## Mus musculus Tuba8 Tubulin alpha-8 chain

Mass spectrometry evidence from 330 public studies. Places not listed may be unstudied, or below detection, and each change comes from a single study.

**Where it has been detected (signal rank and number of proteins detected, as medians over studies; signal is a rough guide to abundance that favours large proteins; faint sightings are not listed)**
MIN6 cells: #23 of 8300 (1 study)
visceral adipose tissue: #31 of 8700 (1 study)
subcutaneous adipose tissue: #34 of 8700 (1 study)
hematopoietic progenitor cells: #75 of 6600 (1 study)
blood myeloid cells: #150 of 6000 (1 study)
granulosa cells: #130 of 3200 (1 study)
colon (Mus musculus with Citrobacter rodentium): #250 of 4700 (1 study)
hypothalamus: #310 of 6000 (5 studies, 140 to 3900)
quadriceps muscle: #270 of 3100 (3 studies, 180 to 510)
cortical GFP-negative cells: #310 of 3900 (2 studies, 120 to 490)
rod photoreceptors: #190 of 1100 (1 study)
spinal cord macrophages: #560 of 8400 (1 study)
left ventricle: #430 of 4700 (6 studies, 320 to 890)
mast cells: #570 of 6600 (1 study)
gastrocnemius muscle: #390 of 2700 (7 studies, 160 to 670)
hippocampal CA pyramidal cell layer: #470 of 3800 (1 study)
extensor digitorum longus muscle: #450 of 3400 (2 studies, 340 to 560)
bone marrow: #740 of 7600 (2 studies, 36 to 1500)
flexor digitorum brevis muscle: #380 of 1700 (1 study)
right ventricle: #650 of 4800 (4 studies, 350 to 960)
neural stem cells: #760 of 6200 (2 studies, 240 to 1300)
soleus muscle: #510 of 2500 (8 studies, middle half 360 to 650)
Ba/F3 cells: #730 of 4900 (3 studies, 680 to 960)
paw skin: #880 of 6900 (2 studies, 820 to 930)
kidney glomerulus: #1000 of 8800 (1 study)
triceps brachii muscle: #480 of 2000 (1 study)
tibialis anterior muscle: #470 of 1900 (4 studies, 280 to 560)
testis: #680 of 4000 (8 studies, middle half 440 to 960)
skeletal muscle: #630 of 3300 (15 studies, middle half 490 to 930)
muscle: #650 of 3500 (3 studies, 480 to 930)
cerebellum: #670 of 3400 (11 studies, middle half 570 to 880)
dentate gyrus: #720 of 3800 (2 studies, 130 to 1300)
round spermatids: #940 of 6100 (2 studies, 500 to 1400)
olfactory bulb: #730 of 3600 (3 studies, 350 to 2500)
gonadal white adipocytes: #1100 of 7600 (1 study)
retina: #1000 of 6700 (4 studies, 43 to 4600)
adipose tissue: #1000 of 6500 (1 study)
brown adipose tissue: #810 of 3800 (12 studies, middle half 600 to 980)
heart: #770 of 3400 (35 studies, middle half 600 to 1100)
Purkinje cells: #690 of 2600 (1 study)
left atrium: #1000 of 5300 (2 studies, 750 to 1300)
thoracic aorta: #1300 of 7900 (1 study)
cardiomyocytes: #560 of 1600 (4 studies, 460 to 1100)
cerebrospinal fluid: #690 of 2200 (1 study)
heart left ventricle: #800 of 2900 (7 studies, 260 to 1600)
right atrium: #1200 of 5500 (2 studies, 920 to 1400)
hippocampus: #1100 of 4800 (29 studies, middle half 660 to 2100)
inhibitory forebrain neurons: #1100 of 3800 (1 study)
cerebral cortex: #1400 of 6500 (10 studies, middle half 920 to 2100)
saliva: #950 of 2700 (1 study)
midbrain: #1300 of 5100 (1 study)
tendon: #1000 of 3000 (2 studies, 110 to 1900)
corpus callosum: #1400 of 5100 (2 studies, 340 to 2500)
striatum: #1700 of 6700 (4 studies, 15 to 4600)
AML cells: #1500 of 5600 (1 study)
rectus femoris muscle: #1100 of 2700 (1 study)
diaphragm: #1700 of 6100 (1 study)
heart infarct border zone: #1200 of 2900 (1 study)
cortex: #1400 of 4200 (3 studies, 970 to 2000)
brain: #1700 of 5800 (35 studies, middle half 1200 to 1900)
leukemia stem cells: #1700 of 6100 (2 studies, 1000 to 2400)
hippocampal graft (Homo sapiens with Mus musculus): #2000 of 7600 (1 study)
muscle-tendon junction: #1400 of 3400 (1 study)
C2C12 cells: #2000 of 7200 (1 study)
skeletal muscle fibers: #920 of 1500 (3 studies, 360 to 1200)
lineage-negative bone marrow cells: #1500 of 4000 (1 study)
skin: #1300 of 2600 (4 studies, 700 to 1600)
lung: #2000 of 6800 (10 studies, middle half 1700 to 2900)
blood basophils: #1500 of 3700 (1 study)
dorsal root ganglion: #2300 of 7900 (3 studies, 120 to 5100)
neural retina: #2100 of 6200 (2 studies, 1300 to 2900)
sperm: #1800 of 4600 (2 studies, 1700 to 1800)
hippocampal neurons: #2400 of 8000 (1 study)
preMegE bone marrow progenitors: #1800 of 4200 (1 study)
monocytic MDSCs: #1200 of 1900 (1 study)
sciatic nerve: #2300 of 6700 (4 studies, 160 to 3400)
cultured hippocampal neurons: #1900 of 4400 (1 study)
bone marrow-derived macrophages: #1900 of 4100 (2 studies, 1300 to 2500)
bone marrow neutrophils: #1900 of 4000 (3 studies, 1500 to 2400)
pancreas: #2600 of 7400 (2 studies, 420 to 4700)
embryonic fibroblasts: #2600 of 6400 (6 studies, 55 to 4800)
thalamus: #3100 of 8800 (1 study)
colon: #2100 of 4000 (2 studies, 1600 to 2600)
Hoxb8 progenitor cells: #2300 of 4800 (1 study)
LM3 cells: #2600 of 5800 (1 study)
femur: #2700 of 6200 (1 study)
pelvis: #2700 of 6100 (1 study)
Neuro-2a cells: #2900 of 7200 (2 studies, 1100 to 4800)
forebrain excitatory neurons: #2400 of 4700 (1 study)
nucleus accumbens: #2600 of 5400 (1 study)
forearm bone: #2800 of 6400 (1 study)
prefrontal cortex: #2900 of 6300 (2 studies, 2900 to 3000)
Hoxb8-derived neutrophils: #2300 of 3900 (1 study)
frontal cortex: #2800 of 5400 (2 studies, 2300 to 3200)
peritoneal mast cells: #2600 of 4700 (1 study)
lung neutrophils: #2500 of 4200 (1 study)
RAW264.7 cells: #2700 of 4900 (1 study)
liver: #2900 of 5700 (20 studies, middle half 1700 to 3800)
NIH-3T3 cells: #3400 of 6800 (1 study)
natural killer cells: #2900 of 4600 (1 study)
spleen: #3900 of 8100 (7 studies, 1600 to 5400)
stomach: #3800 of 7400 (2 studies, 3400 to 4200)
small cell lung cancer cells: #3400 of 5700 (1 study)
hepatoma cells: #4200 of 8600 (1 study)
thymus: #4300 of 7900 (2 studies, 3300 to 5400)
spermatocytes: #4200 of 7000 (1 study)
pancreatic islets: #4900 of 8500 (2 studies, 4200 to 5600)
blood progenitor cells: #4800 of 8300 (1 study)
kidney: #4400 of 6700 (3 studies, 2300 to 4600)
ML-1 cells: #4800 of 7000 (1 study)
glomeruli: #5700 of 9700 (1 study)

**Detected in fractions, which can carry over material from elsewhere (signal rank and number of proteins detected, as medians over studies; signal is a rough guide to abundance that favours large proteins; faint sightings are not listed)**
striatum, synaptosomes: #26 of 7800 (1 study)
keratinocytes, culture medium: #8 of 330 (1 study)
cortical neurons, membranes: #26 of 2100 (1 study)
brain and spinal cord, myelin: #57 of 4400 (1 study)
cultured cancer cell lines, extracellular vesicles: #40 of 1400 (1 study)
skeletal muscle, insoluble fraction: #130 of 1800 (1 study)
macrophages, ribosomes: #190 of 1400 (1 study)
skeletal muscle, soluble fraction: #330 of 3100 (1 study)
small intestinal epithelial cells, cytosol: #480 of 4900 (1 study)
hippocampus, soluble fraction: #290 of 1500 (1 study)
mesothelial cells, membranes: #600 of 6000 (1 study)
mesothelial cells, cytosol: #530 of 4200 (1 study)
gastrocnemius muscle, soluble fraction: #630 of 4300 (1 study)
heart left ventricle, soluble fraction: #620 of 3800 (1 study)
bone marrow, cytoplasm: #880 of 7300 (1 study)
heart, decellularized extracellular matrix: #550 of 2600 (1 study)
cerebellum, synaptic membranes: #700 of 3000 (1 study)
small intestinal epithelial cells, membranes: #1200 of 6400 (1 study)
C2C12 cells, cytoplasm: #1400 of 6900 (1 study)
heart, membranes: #1200 of 4900 (1 study)
gonadal white adipocytes, culture medium: #1500 of 6900 (1 study)
embryonic stem cells, chromatin: #1800 of 7900 (1 study)
lung, nuclear extract: #1900 of 7400 (1 study)

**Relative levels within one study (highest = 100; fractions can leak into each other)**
left ventricle 100, right ventricle 84, left atrium 51, right atrium 45
brain 100, kidney 11, liver 9
cerebellum 100, hippocampus 26, cerebral cortex 14
brain 100, liver 29, kidney 27
skeletal muscle 100, heart 98, brain 67, bone marrow 38, down to gonadal adipose tissue 6
dorsal spinal cord 100, sciatic nerve 61, dorsal root ganglion 60, paw skin 9
cerebellum 100, olfactory bulb 57, frontal cortex 30, hippocampus 26, down to striatum 10

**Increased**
4 weeks vs 1 week of age [brain of C57BL/6J mice]: 6× (n=9)
cardiac-specific Cox10 knockout vs wild type [heart of young mice]: 1.3× (n=5)
NPLC0393 vs no NPLC0393, both with CCl4 [liver of male C57BL/6 mice]: 1.5× (n=3)
hepatocyte Tsc1 knockout vs wild type [livers of adult female mice after 24 h fasting]: 1.5× (n=4)
hepatocyte Tsc1 knockout with RagA GTP vs wild type [livers of adult female mice after 24 h fasting]: 1.4× (n=4)
liver-specific Lonp1 knockout vs wild type [liver of mice]: 14× (n=3)
hepatocyte-specific Atg7 knockout vs control [cytoplasmic fraction of livers from 3-month-old C57BL/6 mice]: 20×
hepatocyte Atg7 knockout with p62 S351A vs control [cytoplasmic fraction of livers from 3-month-old C57BL/6 mice]: 7.6×
hepatocyte Atg7 knockout with p62 T352A vs control [cytoplasmic fraction of livers from 3-month-old C57BL/6 mice]: 17×
postnatal day 5 vs day 2 [oocytes isolated from mouse ovaries]: 2.4× (n=6)
round spermatids vs late diplotene spermatocytes [sorted male germ cells from mouse testis]: 21× (n=3)
cold (5 °C) vs thermoneutral (30 °C), 3 weeks [subcutaneous white adipose tissue of male C57BL/6J mice]: 5.9× (n=5)

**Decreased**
GATA-2 -77 enhancer mutant vs wild type [FACS-sorted blood progenitor cells from mice]: 1.8× (n=3)
Compound 27 Elovl1 inhibitor (5 days) vs vehicle [cytoplasmic fraction of bone marrow cells from INR leukemic mice co-cultured with bone marrow endothelial cells]: 1.6× (n=3)
Compound 27 Elovl1 inhibitor (7 days) vs vehicle [membrane fraction of bone marrow cells from INR leukemic mice co-cultured with bone marrow endothelial cells]: 2× (n=3)
heterozygous Chchd10 mutant knock-in vs wild type [heart tissue of mice]: 2× (n=4)
Foxn1 overexpression vs GFP control, both in hypoxia [cultured mouse keratinocytes co-cultured with dermal fibroblasts]: 2.1×
Slc6a6 (TauT) knockout vs wild type [Lin-negative leukemia stem cells sorted from spleens of leukemic mice]: 1.9× (n=5)
4 weeks vs 1 week of age [liver of C57BL/6J mice]: 2.3× (n=10)
advanced NASH (fibrotic) vs normal [liver of mice]: 2.1× (n=8)
bleomycin (21 days) vs PBS, in wild type [lung of adult C57BL/6J mice]: 1.3× (n=3)
Pkp2 conditional knockout vs control [right ventricle of mice]: 1.3× (n=5)
spared nerve injury vs sham surgery, 14 days after [sciatic nerve of 4-week-old male mice]: 1.9× (n=6)
CAG-TFAM overexpression vs control [skeletal muscle of C57BL/6N mice]: 3.6× (n=4)
human aromatase overexpression (AROM+) vs wild type [testis of 11-month-old male mice]: 2.9× (n=3)
Mov10l1 conditional knockout vs littermate control [testes of adult mice]: 27× (n=5)

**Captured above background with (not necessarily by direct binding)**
wild-type bait pull-down vs control pull-down [affinity pull-downs from cultured mouse cells]: quantified only in wild-type bait (n=3)
Advillin-Cre TurboID vs Cre-negative control, both given biotin water [streptavidin pull-downs from L3-L5 dorsal root ganglia of adult mice fed biotin water]: quantified only in TurboID neurons (n=8)
APEX2 labeling vs APEX2-negative control [streptavidin pull-downs from medial forebrain bundle of adult mice with APEX2 expressed in dopaminergic neurons]: 3.6× (n=4)
Anxa1-Cre APEX2 pull-down vs Cre-negative control, Lrrk2 G2019S vehicle [streptavidin pull-downs of APEX2-biotinylated proteins from the substantia nigra pars compacta of adult mice with Anxa1-Cre-targeted dopamine neurons]: quantified only in G2019S vehicle (n=3)
ASZ1 pull-down vs IgG control [anti-IgG and anti-ASZ1 immunoprecipitates from adult wild-type mouse testis]: quantified only in ASZ1 IP (n=2)
APEX2 labeling vs APEX2-negative control [streptavidin pull-downs from ventral midbrain of adult mice with APEX2 expressed in dopaminergic neurons]: 3.8× (n=4)

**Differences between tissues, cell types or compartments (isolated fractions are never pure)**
brain capillary fraction vs whole brain lysate [Mus musculus]: 5.9× lower (n=4)
isolated brain endothelial cells vs full brain tissue [Mus musculus]: quantified only in Full brain (n=4)
cerebellum vs hippocampus, males [Mus musculus synaptic membranes]: 4.5× higher (n=4)
cerebellum vs frontal cortex [Mus musculus]: 2.9× higher (n=8)
GFP-positive interneurons vs GFP-negative cells, both from sham mice [Mus musculus]: 7.6× lower (n=6)
GFP-positive interneurons vs GFP-negative cells, both sham [Mus musculus]: 1.7× higher (n=6)
dorsal spinal cord vs dorsal root ganglia [Mus musculus]: 1.7× higher (n=6)
kidney vs brain [Mus musculus]: 9× lower (n=2)
kidney vs brain [Mus musculus]: 3.8× lower (n=2)
left atrium vs left ventricle [heart tissue of mice]: 1.9× lower (n=3)
liver vs brain [Mus musculus]: 12× lower (n=2)
liver vs brain [Mus musculus]: 3.5× lower (n=2)
lung vs liver, ZT7 [Mus musculus nuclear extract]: 4× higher (n=3)
lung vs liver, ZT10 [Mus musculus nuclear extract]: 3.3× higher (n=3)
sorted mast cells vs total peritoneal exudate cells [Mus musculus]: 13× higher (n=6)
right atrium vs right ventricle [heart tissue of mice]: 1.8× lower (n=3)